Sus scrofa NP_001116568.1 hsp90 co-chaperone Cdc37

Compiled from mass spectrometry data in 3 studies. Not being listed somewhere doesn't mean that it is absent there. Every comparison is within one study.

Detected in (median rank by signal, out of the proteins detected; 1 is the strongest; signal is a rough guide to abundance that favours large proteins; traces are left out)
- heart: rank 490 of 1700 (1 study)
- muscle satellite cells: rank 640 of 2700 (1 study)
- skeletal muscle (thigh): rank 610 of 1700 (1 study)
- skeletal muscle: rank 610 of 1800 (2 studies, 540 to 680)
- skeletal muscle (upper arm): rank 600 of 1600 (1 study)
- triceps brachii muscle: rank 580 of 950 (1 study)